**Strn3 Striatin-3 in Mus musculus (entries 1 to 169 of 339)**

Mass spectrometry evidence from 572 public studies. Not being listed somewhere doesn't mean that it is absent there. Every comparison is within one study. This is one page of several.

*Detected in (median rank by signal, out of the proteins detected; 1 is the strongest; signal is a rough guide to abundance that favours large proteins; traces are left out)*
  corpus callosum [no. 850 of 5100 (2 studies, 700 to 990)]
  AML cells [no. 940 of 5600 (1 study)]
  pericytes [no. 1000 of 5000 (1 study)]
  spinal cord neural stem cells [no. 1000 of 5400 (1 study)]
  ML-1 cells [no. 1200 of 7000 (1 study)]
  cortical astrocytes [no. 1200 of 6500 (1 study)]
  muscle-tendon junction [no. 870 of 3400 (1 study)]
  liver endothelial cells [no. 970 of 4100 (1 study)]
  GT1-7 cells [no. 930 of 3700 (1 study)]
  podocytes [no. 1100 of 5500 (2 studies, 1000 to 1300)]
  glomerular endothelial cells [no. 1000 of 4000 (1 study)]
  kidney glomerulus [no. 1500 of 8800 (1 study)]
  olfactory bulb [no. 1100 of 4800 (2 studies, 890 to 1300)]
  lung fibroblasts [no. 1400 of 7100 (1 study)]
  glomeruli [no. 1600 of 9700 (1 study)]
  B16-F10 cells [no. 1400 of 7400 (1 study)]
  C2C12 myotubes [no. 1000 of 3700 (4 studies, 930 to 1600)]
  diaphragm [no. 1400 of 6100 (1 study)]
  pluripotent stem cells [no. 1500 of 7000 (1 study)]
  liver sinusoidal endothelial cells [no. 1400 of 6500 (1 study)]
  splenic red pulp macrophages [no. 1400 of 6400 (1 study)]
  hepatoma cells [no. 1700 of 8600 (1 study)]
  cerebellum [no. 1200 of 4500 (10 studies, middle half 940 to 1700)]
  mesangial cells [no. 1100 of 3500 (1 study)]
  thoracic aorta [no. 1600 of 7900 (1 study)]
  soleus muscle [no. 1300 of 4800 (5 studies, 1200 to 1800)]
  bEnd.3 cells [no. 1400 of 5300 (2 studies, 1100 to 1700)]
  Purkinje cells [no. 970 of 2600 (1 study)]
  cardiomyocytes [no. 1200 of 3900 (2 studies)]
  C2C12 cells [no. 1500 of 6100 (2 studies, 1400 to 1600)]
  mini-oocytes [no. 1500 of 6000 (1 study)]
  tenocytes [no. 1500 of 6200 (1 study)]
  B16 cells [no. 1400 of 5600 (1 study)]
  posterior presomitic mesoderm [no. 1700 of 7400 (1 study)]
  NIH-3T3 cells [no. 1400 of 5300 (6 studies, 1000 to 2000)]
  anterior presomitic mesoderm [no. 1700 of 7500 (1 study)]
  tendon [no. 1200 of 3600 (1 study)]
  quadriceps muscle [no. 1300 of 4000 (3 studies, 1200 to 1700)]
  aortic root [no. 1000 of 2400 (1 study)]
  hypothalamus [no. 1600 of 6200 (6 studies, 880 to 2200)]
  dentate gyrus [no. 1200 of 3800 (2 studies, 1200 to 1300)]
  skeletal muscle fibers [no. 830 of 1600 (2 studies, 530 to 1100)]
  muscle stem cells [no. 1600 of 5900 (2 studies, 1400 to 1800)]
  aorta [no. 1300 of 4000 (4 studies, 750 to 2100)]
  skeletal muscle [no. 1300 of 3600 (13 studies, middle half 910 to 1500)]
  calvarial osteoblasts [no. 1500 of 4800 (1 study)]
  somites [no. 1800 of 7500 (1 study)]
  cortico-hippocampal neurons [no. 1300 of 3800 (1 study)]
  mammary tumor cells [no. 1100 of 2700 (1 study)]
  NCU10K cells [no. 1300 of 3600 (1 study)]
  small cell lung cancer cells [no. 1700 of 5700 (1 study)]
  peritoneal macrophages [no. 1800 of 6800 (1 study)]
  mIMCD-3 cells [no. 1600 of 5100 (2 studies, 1500 to 1600)]
  embryonic cerebral cortex [no. 1700 of 6200 (2 studies, 1600 to 1900)]
  sublingual gland [no. 1400 of 3900 (1 study)]
  rectus femoris muscle [no. 1200 of 2700 (1 study)]
  prefrontal cortex [no. 1700 of 5600 (4 studies, 1500 to 2900)]
  frontal cortex [no. 1700 of 5400 (2 studies, 1300 to 2000)]
  colon (Mus musculus with Citrobacter rodentium) [no. 1600 of 4700 (1 study)]
  striatum [no. 1700 of 5400 (8 studies, middle half 1400 to 2300)]
  neuroblastoma tumor [no. 2100 of 8200 (2 studies, 1900 to 2300)]
  embryonic fibroblasts [no. 1800 of 5900 (24 studies, middle half 1400 to 2100)]
  primary neurons [no. 2200 of 9200 (1 study)]
  cortical cultures [no. 1500 of 4200 (1 study)]
  pancreatic islets [no. 2000 of 7200 (4 studies, 1500 to 2500)]
  thalamus [no. 2200 of 8800 (1 study)]
  visceral adipose tissue [no. 1900 of 6300 (2 studies, 1400 to 2300)]
  peritoneal mast cells [no. 1600 of 4700 (1 study)]
  cortical cultures (Mus musculus with Human alphaherpesvirus 1) [no. 1500 of 4100 (1 study)]
  heart left ventricle [no. 1600 of 4600 (4 studies, 1300 to 1900)]
  lung [no. 1800 of 5800 (17 studies, middle half 1700 to 2100)]
  hippocampal neurons [no. 2000 of 7300 (2 studies, 2000 to 2100)]
  primary myoblasts [no. 1700 of 5000 (2 studies, 1100 to 2300)]
  hippocampus [no. 1600 of 4400 (38 studies, middle half 1400 to 1900)]
  gastrocnemius muscle [no. 1500 of 3800 (4 studies, 470 to 1700)]
  bone marrow [no. 1800 of 5800 (2 studies, 930 to 2700)]
  left ventricle [no. 1700 of 4800 (5 studies, 1400 to 2400)]
  LLC cells [no. 1800 of 5500 (1 study)]
  brain [no. 1700 of 5000 (40 studies, middle half 1300 to 2000)]
  right atrium [no. 1800 of 5500 (2 studies, 1700 to 1900)]
  lung adenocarcinoma cells [no. 1800 of 5500 (1 study)]
  CT26 cells [no. 1100 of 2100 (1 study)]
  subcutaneous adipose tissue [no. 1900 of 6200 (2 studies, 1700 to 2200)]
  iKras PDAC cells [no. 1800 of 5100 (1 study)]
  submandibular gland [no. 1500 of 3900 (1 study)]
  thymus [no. 2200 of 7900 (2 studies, 2200 to 2300)]
  alveolar type 2 cells [no. 1500 of 3700 (1 study)]
  spermatocytes [no. 2100 of 7000 (1 study)]
  pancreas [no. 2100 of 7000 (3 studies, 1800 to 2800)]
  granulosa cells [no. 1400 of 3200 (1 study)]
  bone marrow inflammatory monocytes [no. 2100 of 6700 (1 study)]
  superior mesenteric artery [no. 1200 of 2400 (1 study)]
  nucleus accumbens [no. 1900 of 5400 (1 study)]
  heart [no. 1700 of 4300 (24 studies, middle half 1400 to 1900)]
  NSC-34 cells [no. 2000 of 6300 (1 study)]
  sciatic nerve [no. 1900 of 5500 (6 studies, 1100 to 2800)]
  muscle satellite cells [no. 1300 of 2700 (1 study)]
  nucleus pulposus [no. 1700 of 4300 (1 study)]
  forebrain [no. 2200 of 7600 (1 study)]
  cortical neurons [no. 1900 of 5500 (7 studies, 760 to 2600)]
  left atrium [no. 1900 of 5300 (2 studies, 1700 to 2000)]
  right ventricle [no. 1800 of 4900 (3 studies, 1700 to 2500)]
  MutuDC cells [no. 2100 of 6400 (1 study)]
  neocortex [no. 1900 of 5100 (1 study)]
  cortical thymic epithelial cells [no. 1400 of 2900 (1 study)]
  spinal cord stem cell cultures [no. 1800 of 4900 (1 study)]
  pancreatic cancer organoids [no. 1900 of 5100 (1 study)]
  inhibitory forebrain neurons [no. 1600 of 3800 (1 study)]
  lung neutrophils [no. 1700 of 4200 (1 study)]
  cerebral cortex [no. 1800 of 4800 (14 studies, middle half 1600 to 2000)]
  cultured microglia [no. 2200 of 7000 (1 study)]
  LM3 cells [no. 2000 of 5800 (1 study)]
  TtT/GF cells [no. 1200 of 2000 (1 study)]
  brainstem [no. 1900 of 5000 (2 studies, 1700 to 2000)]
  CLU177 cells [no. 1700 of 4100 (1 study)]
  cardiac outflow tract [no. 2100 of 6200 (1 study)]
  C2C12 myoblasts [no. 1100 of 1700 (1 study)]
  peripheral nerve [no. 1500 of 2900 (1 study)]
  retinal progenitor cells [no. 1900 of 4700 (1 study)]
  N9 microglia [no. 2200 of 6300 (1 study)]
  cancer-associated fibroblasts [no. 2100 of 5500 (1 study)]
  cerebral microvessels [no. 1300 of 2300 (1 study)]
  cortical neurons (Mus musculus with West Nile virus) [no. 1900 of 4800 (1 study)]
  muscle [no. 1600 of 3500 (1 study)]
  stomach [no. 2400 of 7700 (3 studies, 2300 to 4100)]
  epididymal white adipose tissue [no. 2100 of 5500 (4 studies, 1500 to 2900)]
  T cells [no. 2300 of 6800 (2 studies, 1900 to 2700)]
  dorsal root ganglion [no. 2500 of 7900 (3 studies, 2300 to 3000)]
  cortex [no. 1800 of 4200 (3 studies, 1600 to 3300)]
  ovary [no. 2400 of 6900 (2 studies, 2300 to 2400)]
  embryo head [no. 2400 of 7400 (1 study)]
  tibialis anterior muscle [no. 1300 of 2000 (3 studies, 1300 to 1400)]
  marginal zone B cells [no. 2000 of 4900 (1 study)]
  splenic marginal zone B cells [no. 2000 of 4900 (1 study)]
  fibroblasts [no. 2300 of 6400 (2 studies, 2100 to 2500)]
  spinal cord macrophages [no. 2600 of 8400 (1 study)]
  bone marrow neutrophils [no. 1900 of 4100 (2 studies, 1700 to 2000)]
  cardiac endothelial cells [no. 1300 of 2100 (1 study)]
  spleen T cells [no. 1700 of 3300 (1 study)]
  intestine [no. 2600 of 7800 (2 studies, 2500 to 2600)]
  triceps brachii muscle [no. 1300 of 2000 (1 study)]
  glomerulus [no. 1900 of 4200 (5 studies, 1700 to 2800)]
  hippocampal graft (Homo sapiens with Mus musculus) [no. 2600 of 7600 (1 study)]
  kidney tubules [no. 2300 of 6100 (2 studies)]
  pancreatic cancer cells [no. 2500 of 7100 (1 study)]
  CD8+ T cells [no. 2400 of 6800 (10 studies, middle half 2100 to 2900)]
  retina [no. 2000 of 4500 (9 studies, middle half 1800 to 2300)]
  Y1 cells [no. 1700 of 3400 (1 study)]
  reprogrammed hepatocytes [no. 1800 of 3800 (1 study)]
  skin fibroblasts [no. 2200 of 5400 (1 study)]
  astrocytes [no. 2500 of 6800 (2 studies, 1800 to 3200)]
  Ba/F3 cells [no. 2200 of 5300 (2 studies, 1800 to 2500)]
  cultured hippocampal neurons [no. 2000 of 4400 (1 study)]
  spleen B cells [no. 2300 of 5900 (2 studies)]
  reticulocytes [no. 1500 of 2500 (1 study)]
  peritoneal exudate cells [no. 2100 of 4700 (1 study)]
  blood progenitor cells [no. 2800 of 8300 (1 study)]
  neural retina [no. 2400 of 6200 (2 studies, 2200 to 2600)]
  kidney medullary cells [no. 2000 of 4200 (1 study)]
  full-grown oocytes [no. 1900 of 3800 (2 studies, 1600 to 2200)]
  natural killer cells [no. 2100 of 4600 (2 studies, 1600 to 2500)]
  lens [no. 1700 of 3200 (1 study)]
  spleen [no. 2700 of 7500 (9 studies, middle half 2100 to 3100)]
  Hepa 1-6 cells [no. 2800 of 7800 (1 study)]
  kidney abscess (Mus musculus with Staphylococcus aureus) [no. 1400 of 2100 (1 study)]
  neural progenitor cells [no. 2100 of 4600 (2 studies, 1200 to 3000)]
  bone marrow-derived macrophages [no. 2500 of 6100 (9 studies, middle half 2200 to 2600)]
  testis [no. 2700 of 7200 (5 studies, 1500 to 3900)]
  calvaria [no. 2100 of 4600 (1 study)]